CUX1 (Homeobox protein cut-like 1) in Homo sapiens [P39880] (entries 1 to 216 of 648)

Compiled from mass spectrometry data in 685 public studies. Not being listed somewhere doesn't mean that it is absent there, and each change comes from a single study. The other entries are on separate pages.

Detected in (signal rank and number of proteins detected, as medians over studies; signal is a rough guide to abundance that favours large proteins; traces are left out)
anterior lens capsule  no. 230 of 5500 (1 study)
OCI-Ly1 cells  no. 560 of 7900 (1 study)
NALM-6 cells  no. 630 of 8100 (1 study)
fibroblasts (Homo sapiens with Murine respirovirus)  no. 640 of 7300 (1 study)
N/TERT-1 keratinocytes  no. 720 of 6900 (1 study)
KBM-7 cells  no. 770 of 7500 (1 study)
MEL202 R625G-DEG cells  no. 800 of 7900 (1 study)
D283 Med cells  no. 900 of 9600 (1 study)
pelvis bone marrow  no. 690 of 5500 (1 study)
exocrine pancreas parenchyma  no. 820 of 5900 (1 study)
pleura  no. 810 of 5500 (1 study)
vertebra bone marrow  no. 830 of 5400 (1 study)
osteosarcoma cells  no. 950 of 7100 (1 study)
MD55A3 cells  no. 990 of 7700 (1 study)
foreskin fibroblasts  no. 980 of 7200 (1 study)
LM2 cells  no. 1000 of 7400 (1 study)
A549-ACE2 cells (Homo sapiens with Severe acute respiratory syndrome coronavirus 2)  no. 890 of 5700 (3 studies, 810 to 3100)
RC-K8 cells  no. 1000 of 7800 (1 study)
A549 cells (Homo sapiens with Simian adenovirus Y25 with Severe acute respiratory syndrome coronavirus 2)  no. 970 of 6400 (1 study)
A549-ACE2 cells  no. 940 of 5700 (3 studies, 760 to 3200)
A549-ACE2 cells (Homo sapiens with Severe acute respiratory syndrome-related coronavirus)  no. 950 of 5700 (1 study)
NCI-H1568 cells  no. 1100 of 7200 (1 study)
A549-hACE2 cells (Homo sapiens with Severe acute respiratory syndrome coronavirus 2)  no. 1100 of 6700 (1 study)
A549-hACE2 cells  no. 1100 of 6700 (1 study)
fibroblasts (Homo sapiens with Human betaherpesvirus 5)  no. 1100 of 6900 (1 study)
giant cell tumor of bone cells  no. 1200 of 7000 (1 study)
K029A cells  no. 1100 of 6600 (1 study)
tumor  no. 1100 of 6200 (1 study)
ABC-1 cells  no. 810 of 3300 (1 study)
A-498 cells  no. 1200 of 7400 (1 study)
JJN-3 cells  no. 1300 of 8400 (1 study)
luminal progenitor cells  no. 1100 of 5800 (1 study)
HFFF-TERT fibroblasts (Homo sapiens with Human betaherpesvirus 5)  no. 1200 of 7000 (2 studies, 1200 to 1300)
iPSC-derived cardioids  no. 990 of 4600 (1 study)
monocytes  no. 880 of 3400 (2 studies, 720 to 1000)
Mast97 cells  no. 1400 of 8700 (1 study)
fibroblasts  no. 1300 of 7300 (3 studies, 640 to 3100)
NCI-H929 cells  no. 1400 of 8500 (1 study)
osteoblasts  no. 1300 of 7100 (1 study)
proximal tubular epithelial cells  no. 1200 of 6400 (1 study)
CD34+ hematopoietic stem/progenitor cells  no. 1300 of 7000 (1 study)
HFFF2 cells (Homo sapiens with Human betaherpesvirus 5)  no. 1300 of 6800 (1 study)
skull  no. 900 of 3300 (1 study)
ARPE-19 cells  no. 1400 of 8300 (1 study)
MAST109 cells  no. 1500 of 8700 (1 study)
HLE-B3 cells  no. 1100 of 4600 (1 study)
synovial membrane  no. 1300 of 7000 (1 study)
LPS141 cells  no. 1300 of 6600 (1 study)
KCNR cells  no. 1600 of 8700 (1 study)
COR-L24 cells  no. 1700 of 8500 (1 study)
MOLT-4 cells  no. 1400 of 5600 (2 studies, 1300 to 1400)
MCF-7 cells  no. 1300 of 5400 (25 studies, middle half 1000 to 2000)
GP2d cells  no. 1400 of 6200 (1 study)
embryoid bodies  no. 1600 of 7200 (1 study)
KYSE-270 cells  no. 1700 of 8300 (1 study)
fibroblasts (Homo sapiens with human cytomegalovirus)  no. 1500 of 6600 (1 study)
T-ALL cells  no. 1300 of 4800 (2 studies, 1200 to 1400)
valve interstitial cells  no. 1600 of 7600 (1 study)
skull bone marrow  no. 1300 of 4300 (1 study)
BT-20 cells  no. 1700 of 8100 (1 study)
TIG-3 cells  no. 1600 of 6700 (1 study)
HFFF2 cells  no. 1600 of 6700 (1 study)
kidney tubular epithelial cells  no. 1900 of 9200 (1 study)
VCaP cells  no. 1700 of 7100 (1 study)
HFFF-TERT fibroblasts (Homo sapiens with Vaccinia virus)  no. 1700 of 6900 (2 studies, 850 to 2600)
stem cell-derived islets  no. 1400 of 4700 (1 study)
Ishikawa cells  no. 1700 of 6800 (1 study)
soleus muscle  no. 1600 of 5800 (1 study)
urothelial cells  no. 1800 of 7500 (1 study)
EBC-1 cells  no. 1500 of 5000 (2 studies, 660 to 2400)
SU.86.86 cells  no. 1900 of 7900 (1 study)
RKO cells  no. 1700 of 6500 (6 studies, 790 to 2300)
urothelial cells (Homo sapiens with BK polyomavirus)  no. 1900 of 7500 (1 study)
UM-UC-3 cells  no. 1600 of 5200 (1 study)
HFFF-TERT fibroblasts  no. 1800 of 6900 (2 studies, 920 to 2700)
bone marrow mesenchymal stem cells  no. 1700 of 5500 (2 studies, 1600 to 1700)
Burkitt lymphoma tumor  no. 1600 of 4900 (1 study)
HCCLM3 cells  no. 1700 of 5800 (1 study)
iPSC-derived microglia  no. 1600 of 4800 (2 studies, 1500 to 1600)
HaCaT cells (Homo sapiens with Human alphaherpesvirus 1)  no. 1700 of 5800 (1 study)
WM239A cells  no. 2000 of 7200 (1 study)
metastatic pancreatic ductal adenocarcinoma tumor  no. 1900 of 7000 (1 study)
SH-SY5Y cells  no. 2000 of 7500 (13 studies, middle half 1200 to 2600)
renal proximal tubular epithelial cells  no. 2000 of 7500 (1 study)
Flp-In 293 cells  no. 2100 of 7700 (1 study)
Flp-In T-REx 293 cells  no. 2200 of 8300 (1 study)
pancreatic neuroendocrine neoplasm  no. 2000 of 7000 (1 study)
AGS cells  no. 1700 of 5300 (3 studies, 1700 to 4200)
pelvis  no. 1800 of 5400 (1 study)
Hs 578T cells  no. 1800 of 5600 (2 studies)
RS4;11 cells  no. 1900 of 5800 (1 study)
MRC-5 cells (Homo sapiens with Simian adenovirus Y25 with Severe acute respiratory syndrome coronavirus 2)  no. 1900 of 5900 (1 study)
MRC-5 cells  no. 1900 of 5900 (1 study)
renal proximal tubular epithelial cells (Homo sapiens with BK polyomavirus)  no. 2200 of 7500 (1 study)
TT cells  no. 2300 of 8100 (1 study)
HPAC cells  no. 2000 of 6100 (1 study)
LNCaP AI cells  no. 2100 of 6700 (1 study)
gastric cancer cell lines  no. 2300 of 7500 (1 study)
articular chondrocytes  no. 2200 of 7200 (1 study)
cultured breast cell line  no. 2200 of 6900 (1 study)
NB4 cells  no. 2000 of 6000 (1 study)
Kasumi-1 cells  no. 1900 of 5000 (2 studies, 1500 to 2300)
NB1 cells  no. 2400 of 8300 (2 studies, 1600 to 3300)
BT-549 cells  no. 2300 of 7200 (2 studies, 2100 to 2500)
GSC456 glioblastoma stem cells  no. 2200 of 7000 (1 study)
OE33 cells  no. 1800 of 4600 (2 studies, 1500 to 2100)
EGI-1 cells  no. 2100 of 5800 (1 study)
iPSC-derived astrocytes (Homo sapiens with JC polyomavirus)  no. 2400 of 7600 (1 study)
pancreatic duct-like organoids  no. 2000 of 5200 (2 studies, 820 to 3100)
HCT-15 cells  no. 2100 of 5900 (2 studies, 1100 to 3100)
HBLAK cells  no. 1300 of 2400 (1 study)
A549 cells (Homo sapiens with Influenza A virus)  no. 2500 of 8600 (3 studies, 1200 to 4800)
SK-MEL-239 cells  no. 1900 of 4700 (1 study)
SW1710 cells  no. 1400 of 2500 (1 study)
iPSC-derived myoblasts  no. 2100 of 5700 (1 study)
HEL92.1.7 cells  no. 2100 of 5800 (1 study)
H4 cells  no. 2000 of 5100 (1 study)
pancreatic tumor  no. 2500 of 7600 (1 study)
PLB-985 cells  no. 2200 of 5900 (1 study)
HaCaT cells  no. 2700 of 8400 (3 studies, 1700 to 3400)
RH36 cells  no. 1900 of 4300 (1 study)
SaOS-2 cells  no. 2100 of 5400 (2 studies, 1700 to 2500)
451Lu cells  no. 1800 of 4000 (1 study)
GAMG cells  no. 2500 of 7000 (2 studies, 2400 to 2500)
SW480 cells  no. 2500 of 6900 (7 studies, 2200 to 5300)
A549 cells  no. 2500 of 6700 (22 studies, middle half 1700 to 3700)
MCF7 and T47D cells  no. 2600 of 7400 (1 study)
lentoid bodies  no. 2800 of 8700 (1 study)
THP-1 macrophages (Homo sapiens with Vaccinia virus)  no. 2600 of 7200 (1 study)
PL-21 cells  no. 2300 of 5700 (1 study)
bone marrow plasma cells  no. 2100 of 4900 (2 studies, 2000 to 2200)
U-87 MG cells  no. 2700 of 7900 (2 studies, 1800 to 3600)
UT-7 cells  no. 2300 of 5900 (1 study)
THP-1 cells  no. 2200 of 5100 (7 studies, 1500 to 3400)
skeletal muscle  no. 2200 of 5100 (1 study)
ME-1 cells  no. 2300 of 5800 (1 study)
head and neck squamous cell carcinoma tumor  no. 3000 of 9200 (1 study)
RPMI-8226 cells  no. 2400 of 6200 (2 studies, 2200 to 2600)
NCI-H292 cells  no. 2400 of 6000 (1 study)
AsPC-1 cells  no. 2500 of 6700 (1 study)
SUM159PT cells  no. 2600 of 6800 (2 studies, 1600 to 3500)
bronchial epithelial cells  no. 2300 of 5500 (1 study)
Panc 10.05 cells  no. 2300 of 5500 (1 study)
OCI-AML5 cells  no. 2400 of 5900 (1 study)
peripheral blood mononuclear cells  no. 2500 of 6300 (3 studies, 2300 to 4200)
SEM cells  no. 2900 of 8100 (1 study)
RD cells  no. 2800 of 7700 (2 studies, 2600 to 3000)
AML blasts  no. 2300 of 5000 (1 study)
1321N1 cells  no. 3300 of 11000 (1 study)
kidney tubulointerstitium  no. 2600 of 6800 (1 study)
HL-60 cells  no. 2400 of 5800 (2 studies, 1900 to 3000)
bronchial epithelial cells (Homo sapiens with Severe acute respiratory syndrome-related coronavirus)  no. 2400 of 5400 (1 study)
diffuse intrinsic pontine glioma cells  no. 2000 of 3800 (1 study)
EOL-1 cells  no. 2500 of 5900 (1 study)
pancreatic stroma  no. 2400 of 5300 (1 study)
SW1990 cells  no. 2700 of 7000 (1 study)
KG-1 cells  no. 2500 of 6000 (1 study)
monocyte-derived macrophages  no. 2500 of 5700 (6 studies, 910 to 3600)
SKOV3-IP1 cells  no. 2600 of 6300 (1 study)
BeWo b30 cells  no. 2100 of 4000 (1 study)
cancer cell lines  no. 2700 of 6900 (2 studies, 1600 to 3900)
peripheral blood AML blasts  no. 2400 of 5500 (1 study)
H226 cells  no. 1900 of 3100 (1 study)
SET-2 cells  no. 2500 of 5900 (1 study)
hepatocytes  no. 2200 of 4400 (2 studies, 1900 to 2500)
Ramos cells  no. 2500 of 5500 (4 studies, 1200 to 3600)
ML-2 cells  no. 2500 of 5800 (1 study)
BJ fibroblasts  no. 1600 of 2500 (1 study)
ovarian clear cell carcinoma cells  no. 2600 of 6100 (1 study)
perirhinal cortex  no. 2300 of 4900 (1 study)
MDA-MB-231 cells  no. 2500 of 5800 (20 studies, middle half 2000 to 3300)
coronary artery smooth muscle cells  no. 2000 of 3400 (1 study)
CD34+ bone marrow cells  no. 2200 of 4100 (1 study)
granulosa cells  no. 2400 of 5200 (2 studies, 2200 to 2600)
induced hepatocytes  no. 2600 of 5900 (1 study)
PC-3 cells  no. 2800 of 6900 (7 studies, 1400 to 3700)
SK-MEL-28 cells  no. 3500 of 11000 (1 study)
OCI-AML3 cells  no. 2600 of 6000 (1 study)
HFFF-TERT fibroblasts (Homo sapiens with human cytomegalovirus)  no. 2600 of 5800 (1 study)
pancreas  no. 2700 of 6200 (3 studies, 2600 to 3900)
DAOY cells  no. 2900 of 7000 (1 study)
SW480 and SW620 cells  no. 2100 of 3700 (1 study)
medulloblastoma tumor  no. 3100 of 8300 (1 study)
bronchial epithelial cells (Homo sapiens with Severe acute respiratory syndrome coronavirus 2)  no. 2500 of 5400 (1 study)
SCC13 cells  no. 2300 of 4400 (1 study)
mammary epithelial and breast cancer cell lines  no. 2300 of 4300 (1 study)
prostate cancer organoids  no. 2900 of 7100 (1 study)
cartilage chondrocytes  no. 1900 of 3100 (1 study)
BT-474 cells  no. 3100 of 8000 (2 studies, 2500 to 3700)
A549 cells (Homo sapiens with Human adenovirus C serotype 5)  no. 2600 of 5600 (1 study)
peripheral blood leukocytes  no. 2200 of 4100 (1 study)
high-grade glioma  no. 2400 of 4600 (1 study)
patient-derived tumoroids  no. 2800 of 6600 (1 study)
peripheral blood leukemia cells  no. 2600 of 5600 (3 studies, 2300 to 3000)
imBMEP-A cells  no. 2100 of 3500 (1 study)
MCF7-TR cells  no. 2000 of 3100 (1 study)
SNU-387 cells  no. 2800 of 6300 (2 studies, 2400 to 3100)
cultured cancer cells  no. 3200 of 8300 (1 study)
Ewing sarcoma cells  no. 3000 of 7300 (1 study)
MIA PaCa-2 cells  no. 2800 of 6500 (4 studies, 1700 to 4500)
SK-N-BE(2) cells  no. 2900 of 6600 (2 studies, 2400 to 3300)
liver  no. 2700 of 5800 (6 studies, 670 to 3600)
HAP1 cells  no. 3000 of 7200 (6 studies, 880 to 4000)
mammary xenograft tumor (Homo sapiens with Mus musculus)  no. 3200 of 8100 (1 study)
SW620 cells  no. 2900 of 6800 (3 studies, 2900 to 3500)
OVCAR-3 cells  no. 3300 of 8700 (2 studies, 3000 to 3600)
DLD-1 cells  no. 2900 of 6600 (5 studies, 2100 to 3700)
pancreatic tumor epithelium  no. 2000 of 3200 (1 study)
HEK293 cells  no. 3000 of 7000 (31 studies, middle half 2000 to 3600)
hepatic stellate cells  no. 2900 of 6400 (1 study)
SK-N-BE(2) cells (Homo sapiens with Human alphaherpesvirus 3)  no. 2700 of 5600 (1 study)
T-REx-293 cells  no. 3000 of 7100 (2 studies, 2800 to 3200)
MM.1S cells  no. 2700 of 5600 (6 studies, 1300 to 4500)
craniopharyngioma  no. 2600 of 5300 (1 study)
HCT116 cells  no. 2900 of 6700 (15 studies, middle half 2500 to 4100)
iPSC-derived retinal pigment epithelium  no. 3100 of 7600 (1 study)